## WAPL – Wings apart-like protein homolog, Homo sapiens (entries 1 to 207 of 621)

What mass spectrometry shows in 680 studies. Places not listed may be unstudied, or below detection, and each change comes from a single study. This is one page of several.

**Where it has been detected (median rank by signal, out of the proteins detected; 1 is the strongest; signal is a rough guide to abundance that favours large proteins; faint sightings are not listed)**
- NCI-H929 cells [rank 580 of 8500 (1 study)]
- RC-K8 cells [rank 630 of 7800 (1 study)]
- skin-derived mast cells [rank 490 of 4100 (1 study)]
- THP-1 macrophages (Homo sapiens with Vaccinia virus) [rank 680 of 7200 (1 study)]
- mammary xenograft tumor (Homo sapiens with Mus musculus) [rank 790 of 8100 (1 study)]
- iPSC-derived neuronal cells [rank 770 of 7600 (1 study)]
- ovarian clear cell carcinoma cells [rank 690 of 6100 (1 study)]
- patient-derived glioblastoma cells [rank 590 of 4100 (1 study)]
- cultured breast cell line [rank 800 of 6900 (1 study)]
- OCI-Ly1 cells [rank 880 of 7900 (1 study)]
- SNU-423 cells [rank 810 of 6600 (1 study)]
- SNU-C5 cells (Homo sapiens with Escherichia coli) [rank 960 of 9100 (1 study)]
- osteosarcoma cells [rank 860 of 7100 (1 study)]
- Ewing sarcoma cells [rank 880 of 7300 (1 study)]
- giant cell tumor of bone cells [rank 870 of 7000 (1 study)]
- SNU-C5 cells [rank 950 of 8000 (1 study)]
- JJN-3 cells [rank 1000 of 8400 (1 study)]
- medulla oblongata [rank 680 of 2900 (1 study)]
- Hep3B2.1-7 cells [rank 1100 of 6600 (1 study)]
- embryoid bodies [rank 1100 of 7200 (1 study)]
- MEL202 R625G-DEG cells [rank 1200 of 7900 (1 study)]
- LS180 cells [rank 1400 of 11000 (1 study)]
- 1BR3-hTERT cells [rank 1200 of 7400 (1 study)]
- KBM-7 cells [rank 1200 of 7500 (1 study)]
- D283 Med cells [rank 1400 of 9600 (1 study)]
- fibroblasts (Homo sapiens with Human betaherpesvirus 5) [rank 1200 of 6900 (1 study)]
- iPSC-derived neural cells [rank 1400 of 8300 (1 study)]
- T-ALL cells [rank 1300 of 7500 (1 study)]
- bone marrow mesenchymal stem cells [rank 1300 of 7100 (1 study)]
- naive pluripotent stem cells [rank 1000 of 4300 (1 study)]
- testis [rank 1200 of 5700 (1 study)]
- Hs 578T cells [rank 1200 of 5500 (1 study)]
- NCI-H1568 cells [rank 1400 of 7200 (1 study)]
- fibroblasts (Homo sapiens with Murine respirovirus) [rank 1400 of 7300 (1 study)]
- A-498 cells [rank 1400 of 7400 (1 study)]
- MDA-MB-231-LM2 cells [rank 1300 of 5600 (1 study)]
- renal proximal tubular epithelial cells (Homo sapiens with BK polyomavirus) [rank 1500 of 7500 (1 study)]
- renal proximal tubular epithelial cells [rank 1500 of 7500 (1 study)]
- Panc 10.05 cells [rank 1300 of 5500 (1 study)]
- HFFF-TERT fibroblasts (Homo sapiens with human cytomegalovirus) [rank 1300 of 5800 (1 study)]
- NALM-6 cells [rank 1600 of 8100 (1 study)]
- Flp-In T-REx 293 cells [rank 1600 of 8300 (1 study)]
- RS4;11 cells [rank 1400 of 5800 (1 study)]
- TIG-3 cells [rank 1500 of 6700 (1 study)]
- MOLT-4 cells [rank 1400 of 5600 (2 studies, 1300 to 1400)]
- MCF7 and T47D cells [rank 1600 of 7400 (1 study)]
- K029A cells [rank 1500 of 6600 (1 study)]
- KM12L4a cells [rank 1400 of 5600 (1 study)]
- colon cancer cells [rank 1500 of 6100 (1 study)]
- stem cell-derived cerebral organoids [rank 1400 of 5600 (1 study)]
- SW480 and SW620 cells [rank 1200 of 3700 (1 study)]
- A673 cells [rank 1500 of 5900 (2 studies, 1200 to 1800)]
- SET-2 cells [rank 1500 of 5900 (1 study)]
- peripheral blood mononuclear cells [rank 1500 of 6300 (3 studies, 1000 to 3500)]
- HPAC cells [rank 1500 of 6100 (1 study)]
- ERα-CALUX cells [rank 1300 of 4700 (1 study)]
- HCCLM3 cells [rank 1500 of 5800 (1 study)]
- U1 cells (Homo sapiens with Human immunodeficiency virus 1) [rank 1600 of 6400 (1 study)]
- Kasumi-1 cells [rank 1300 of 4500 (3 studies, 1100 to 1400)]
- EOL-1 cells [rank 1500 of 5900 (1 study)]
- GP2d cells [rank 1600 of 6200 (1 study)]
- HCT-15 cells [rank 1500 of 5400 (1 study)]
- NCI-H1975 cells [rank 1800 of 7900 (1 study)]
- cancer cell lines [rank 1700 of 6900 (2 studies, 1200 to 2200)]
- SEM cells [rank 1800 of 8100 (1 study)]
- ML-2 cells [rank 1500 of 5800 (1 study)]
- JeKo-1 cells [rank 1500 of 5500 (1 study)]
- fibroblasts [rank 1700 of 7000 (4 studies, 1500 to 3400)]
- 293T cells (Homo sapiens with Severe acute respiratory syndrome coronavirus 2) [rank 1800 of 7600 (1 study)]
- osteoblasts [rank 1800 of 7100 (1 study)]
- HaCaT cells (Homo sapiens with Human alphaherpesvirus 1) [rank 1600 of 5800 (1 study)]
- MDA-MB-468 cells [rank 1700 of 6200 (4 studies, 1400 to 1800)]
- HFFF-TERT fibroblasts (Homo sapiens with Human betaherpesvirus 5) [rank 1800 of 7000 (2 studies, 1000 to 2500)]
- PL-21 cells [rank 1600 of 5700 (1 study)]
- 293T cells [rank 1800 of 7600 (1 study)]
- metastatic pancreatic ductal adenocarcinoma tumor [rank 1800 of 7000 (1 study)]
- U937 cells [rank 1600 of 5800 (5 studies, 620 to 1800)]
- SK-MEL-147 cells [rank 1900 of 8000 (1 study)]
- SKM-1 cells [rank 1700 of 6000 (1 study)]
- 1321N1 cells [rank 2200 of 11000 (1 study)]
- urothelial cells (Homo sapiens with BK polyomavirus) [rank 1900 of 7500 (1 study)]
- T2 cells [rank 1500 of 4700 (1 study)]
- UM-UC-3 cells [rank 1400 of 4100 (2 studies, 1300 to 1500)]
- CD34+ hematopoietic stem/progenitor cells [rank 1900 of 7000 (1 study)]
- MM6 cells [rank 1700 of 5900 (1 study)]
- ME-1 cells [rank 1700 of 5800 (1 study)]
- HFFF-TERT fibroblasts [rank 1900 of 6900 (2 studies, 1500 to 2300)]
- OCI-AML5 cells [rank 1700 of 5900 (1 study)]
- urothelial cells [rank 2000 of 7500 (1 study)]
- HL-60 cells [rank 1700 of 5700 (3 studies, 1600 to 1900)]
- UT-7 cells [rank 1700 of 5900 (1 study)]
- KG-1a cells [rank 1800 of 6000 (1 study)]
- PLB-985 cells [rank 1700 of 5900 (1 study)]
- Mono-Mac-6 cells [rank 1800 of 6000 (1 study)]
- peripheral blood AML blasts [rank 1700 of 5500 (1 study)]
- HFFF2 cells (Homo sapiens with Human betaherpesvirus 5) [rank 1900 of 6800 (1 study)]
- HFFF-TERT fibroblasts (Homo sapiens with Vaccinia virus) [rank 1900 of 6900 (2 studies, 1600 to 2200)]
- mesangial cells [rank 1900 of 6800 (1 study)]
- OVCAR-8 cells [rank 1900 of 6300 (2 studies, 810 to 2900)]
- kidney tubular epithelial cells [rank 2200 of 9200 (1 study)]
- gastric cancer cell lines [rank 2000 of 7500 (1 study)]
- HEL92.1.7 cells [rank 1800 of 5800 (1 study)]
- U2OS cells [rank 2000 of 6700 (12 studies, middle half 1400 to 2600)]
- ARPE-19 cells [rank 2200 of 8300 (1 study)]
- KG-1 cells [rank 1900 of 6000 (1 study)]
- HaCaT cells [rank 2100 of 7100 (4 studies, 1600 to 4500)]
- SIG-M5 cells [rank 1900 of 5800 (1 study)]
- foreskin fibroblasts [rank 2100 of 7200 (1 study)]
- iPSC-derived cardiac cells [rank 2000 of 6800 (1 study)]
- SK-MEL-28 cells [rank 2600 of 11000 (1 study)]
- BLM cells [rank 2200 of 7700 (1 study)]
- NB4 cells [rank 1700 of 4900 (2 studies, 1300 to 2200)]
- cervical squamous cell carcinoma cells [rank 2000 of 6300 (1 study)]
- CHME3 cells [rank 1500 of 3800 (1 study)]
- memory T cells [rank 1900 of 5500 (1 study)]
- OCI-AML2 cells [rank 1900 of 5200 (2 studies, 1800 to 2000)]
- mesenchymal stem cells [rank 2100 of 6900 (2 studies, 800 to 3400)]
- cultured cancer cells [rank 2300 of 8300 (1 study)]
- Jurkat cells [rank 2100 of 6500 (14 studies, middle half 1800 to 3200)]
- naive T cells [rank 1900 of 5400 (1 study)]
- THP-1 cells [rank 2000 of 6100 (10 studies, middle half 1400 to 2800)]
- PSN1 cells [rank 2400 of 8900 (1 study)]
- HK-2 cells (Homo sapiens with Severe acute respiratory syndrome coronavirus 2) [rank 1700 of 4300 (1 study)]
- SU.86.86 cells [rank 2300 of 7900 (1 study)]
- Mast97 cells [rank 2400 of 8700 (1 study)]
- A2780 cells [rank 2200 of 7300 (3 studies, 2100 to 4200)]
- RKO cells [rank 2100 of 6500 (6 studies, 540 to 2500)]
- thymus [rank 1500 of 3100 (1 study)]
- A431 cells [rank 2300 of 8000 (2 studies, 2300 to 2400)]
- bladder cancer cell lines [rank 1800 of 4900 (1 study)]
- MAST109 cells [rank 2500 of 8700 (1 study)]
- trophectoderm-like cells [rank 2500 of 8600 (1 study)]
- MM.1S cells [rank 2000 of 5600 (8 studies, middle half 1200 to 2800)]
- N/TERT-1 keratinocytes [rank 2200 of 6900 (1 study)]
- H9 embryonic stem cells [rank 1800 of 4600 (1 study)]
- HFFF2 cells [rank 2200 of 6700 (1 study)]
- NB1 cells [rank 2400 of 8300 (2 studies, 820 to 4100)]
- Ramos cells [rank 2000 of 5500 (4 studies, 920 to 2700)]
- GSC456 glioblastoma stem cells [rank 2300 of 7000 (1 study)]
- HT-1080 cells [rank 2100 of 6200 (2 studies, 1700 to 2600)]
- induced pluripotent stem cells [rank 2400 of 7700 (15 studies, middle half 2000 to 3200)]
- MDA-MB-231 cells [rank 2100 of 5700 (22 studies, middle half 1400 to 2800)]
- embryonic stem cells [rank 2300 of 7200 (5 studies, 850 to 3700)]
- Huh7 cells (Homo sapiens with MERS coronavirus) [rank 2300 of 6900 (1 study)]
- SW620 cells [rank 2300 of 6700 (4 studies, 2100 to 2900)]
- AsPC-1 cells [rank 2000 of 5300 (2 studies, 1800 to 2300)]
- Ishikawa cells [rank 2300 of 6800 (1 study)]
- KCNR cells [rank 2600 of 8700 (1 study)]
- SCC13 cells [rank 1900 of 4400 (1 study)]
- KYSE-270 cells [rank 2600 of 8300 (1 study)]
- SD-1 cells [rank 2100 of 5700 (1 study)]
- hematopoietic stem cells [rank 1700 of 3500 (1 study)]
- iPSC-derived microglia [rank 2300 of 6700 (2 studies, 1500 to 3200)]
- MelJuSo cells [rank 2300 of 6700 (1 study)]
- Patu-T cells [rank 1500 of 2800 (1 study)]
- THP-1 cells (Homo sapiens with Semliki Forest virus) [rank 2000 of 4900 (1 study)]
- A549 cells (Homo sapiens with Simian adenovirus Y25 with Severe acute respiratory syndrome coronavirus 2) [rank 2300 of 6400 (1 study)]
- HAP1 cells [rank 2400 of 7100 (10 studies, middle half 1400 to 3200)]
- soleus muscle [rank 2200 of 5800 (1 study)]
- SW1990 cells [rank 2400 of 7000 (1 study)]
- A375R cells [rank 2200 of 5600 (1 study)]
- peripheral blood leukocytes [rank 1900 of 4100 (1 study)]
- peripheral blood leukemia cells [rank 2200 of 5600 (3 studies, 2000 to 2300)]
- OCI-AML3 cells [rank 1900 of 4300 (3 studies, 1500 to 2200)]
- COR-L24 cells [rank 2700 of 8500 (1 study)]
- lentoid bodies [rank 2800 of 8700 (1 study)]
- SKOV3-IP1 cells [rank 2400 of 6300 (1 study)]
- low-grade serous ovarian cancer cells [rank 1700 of 3400 (1 study)]
- KARPAS-45 cells [rank 1700 of 3400 (1 study)]
- C-28/I2 cells [rank 1900 of 3800 (1 study)]
- prostate tumor orthograft (Homo sapiens with Mus musculus) [rank 1700 of 3100 (1 study)]
- MIA PaCa-2 cells [rank 2300 of 6100 (8 studies, middle half 1400 to 3000)]
- iPSC-derived retinal pigment epithelium [rank 2600 of 7600 (1 study)]
- NCI-H660 cells [rank 2900 of 9500 (1 study)]
- Huh7 cells (Homo sapiens with Severe acute respiratory syndrome coronavirus 2) [rank 2300 of 5900 (2 studies, 2200 to 2500)]
- SUM159PT cells [rank 2400 of 6000 (4 studies, 1100 to 3700)]
- KM12 cells [rank 2300 of 5500 (2 studies, 2100 to 2500)]
- SW1463 cells [rank 2900 of 8600 (1 study)]
- iPS cells [rank 1900 of 3800 (4 studies, 1600 to 4300)]
- HMC3 cells [rank 2800 of 8100 (2 studies, 2200 to 3300)]
- glioblastoma cells [rank 2600 of 7200 (3 studies, 1000 to 4700)]
- neural progenitor cells [rank 2600 of 7300 (3 studies, 2600 to 2800)]
- HLE-B3 cells [rank 2100 of 4600 (1 study)]
- SK-N-BE(2) cells (Homo sapiens with Human alphaherpesvirus 3) [rank 2300 of 5600 (1 study)]
- tumor [rank 2500 of 6200 (1 study)]
- HSB-2 cells [rank 1800 of 3300 (1 study)]
- iPSC-derived cardiomyocytes [rank 2900 of 8600 (2 studies)]
- HCT116 cells [rank 2400 of 6000 (24 studies, middle half 1800 to 2700)]
- iPSC-derived myoblasts [rank 2400 of 5700 (1 study)]
- OECM-1 cells [rank 2600 of 6700 (1 study)]
- HEK293 cells [rank 2600 of 6900 (35 studies, middle half 1800 to 3000)]
- colorectal cancer organoids [rank 2500 of 6300 (2 studies, 1500 to 3500)]
- WaGa cells (Homo sapiens with Merkel cell polyomavirus) [rank 2000 of 4200 (1 study)]
- 143B cells [rank 2100 of 4500 (1 study)]
- Flp-In 293 cells [rank 2800 of 7700 (1 study)]
- hTERT RPE-1 cells [rank 2700 of 7100 (3 studies, 1000 to 2800)]
- AML blasts [rank 2400 of 5800 (2 studies, 2200 to 2600)]
- LS1034 cells [rank 2800 of 7900 (1 study)]
- Calu-3 cells (Homo sapiens with Severe acute respiratory syndrome coronavirus 2) [rank 2700 of 7400 (2 studies, 2200 to 3200)]
- MRC-5 cells (Homo sapiens with Simian adenovirus Y25 with Severe acute respiratory syndrome coronavirus 2) [rank 2500 of 5900 (1 study)]
- DKFZ-BT66 cells [rank 2400 of 5700 (1 study)]
- K562 cells [rank 2600 of 6500 (18 studies, middle half 2100 to 2900)]
- placenta barrier model [rank 2700 of 7000 (1 study)]
- SH-SY5Y cells [rank 2800 of 7500 (11 studies, middle half 2000 to 3800)]
- MRC-5 cells [rank 2500 of 5900 (1 study)]
- HEK293T cells [rank 2500 of 5800 (35 studies, middle half 1900 to 2900)]
- HBLAK cells [rank 1600 of 2400 (1 study)]